# Human RS4;11 leukemia cells after 4 h of 100 nM MDM404 versus DMSO vehicle

RS4;11 is a human B-cell precursor acute lymphoblastic leukemia cell line that carries wild-type TP53. MDM2 is the E3 ubiquitin ligase that keeps p53 scarce by tagging it for proteasomal destruction. MDM404 is a compound from a study of KT-253, a heterobifunctional degrader that removes MDM2. Cells were exposed to 100 nM MDM404 for 4 h and compared with cells given DMSO vehicle.

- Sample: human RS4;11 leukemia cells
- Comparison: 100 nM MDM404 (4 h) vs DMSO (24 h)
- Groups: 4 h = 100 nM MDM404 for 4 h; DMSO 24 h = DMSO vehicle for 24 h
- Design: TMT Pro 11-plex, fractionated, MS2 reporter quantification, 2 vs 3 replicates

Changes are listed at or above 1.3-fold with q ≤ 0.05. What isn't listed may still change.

Of 6840 proteins tested, 1 was higher and none lower in “4 h” than in “DMSO 24 h”.

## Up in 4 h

| Symbol | Protein name | Fold | Replicates agreeing | q |
| --- | --- | --- | --- | --- |
| TP53 | Cellular tumor antigen p53 | 3.1x | 2/2 | 0.007 |

p53 rises, which fits its release from MDM2-driven turnover. The vehicle controls were harvested at 24 h, so treated and control cells are not matched in time.